## Arabidopsis thaliana CEL1, Endoglucanase 8

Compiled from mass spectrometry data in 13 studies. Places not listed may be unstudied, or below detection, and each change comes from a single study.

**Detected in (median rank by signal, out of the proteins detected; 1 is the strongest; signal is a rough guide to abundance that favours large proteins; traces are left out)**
• cultured cells  rank 1400 of 5100 (2 studies, 950 to 1800)
• root  rank 1800 of 6200 (2 studies, 1700 to 1900)
• seedling  rank 2300 of 5000 (3 studies, 2100 to 2300)
• whole plant  rank 4300 of 10000 (1 study)

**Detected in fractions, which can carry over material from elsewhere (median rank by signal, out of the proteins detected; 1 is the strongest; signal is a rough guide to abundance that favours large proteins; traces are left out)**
• rosette, apoplast  rank 160 of 780 (1 study)
• inflorescence, nuclei-enriched extract  rank 510 of 3200 (1 study)

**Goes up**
• seeds of Arabidopsis thaliana accession Col-0 | imbibed (48 h) vs after-ripened seeds, monosomal fraction | quantified only in Col IM mono (n=3)
• Arabidopsis thaliana cell suspension cultures | light-grown vs dark-grown | 2.5x (n=4)

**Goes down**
• whole seedlings of Arabidopsis thaliana Col-0 grown 3 days in the dark | 24 h white light vs 0 h (etiolated) | 2.2x (n=3)
• whole seedlings of Arabidopsis thaliana Col-0 grown 3 days in the dark | 48 h white light vs 0 h (etiolated) | 5.9x (n=3)
• whole seedlings of Arabidopsis thaliana Col-0 grown 3 days in the dark | 72 h white light vs 0 h (etiolated) | 11x (n=3)
• whole seedlings of Arabidopsis thaliana Col-0 grown 3 days in the dark | 96 h white light vs 0 h (etiolated) | 26x (n=3)

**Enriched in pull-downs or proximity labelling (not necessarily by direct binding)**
• AtGRP7 RNA-bait pull-downs from nuclear protein extract of Arabidopsis thaliana seedlings vs empty-bead pull-downs from nuclear protein extract of Arabidopsis thaliana seedlings | AtGRP7 RNA bait pull-down vs empty beads | 2.5x (n=4)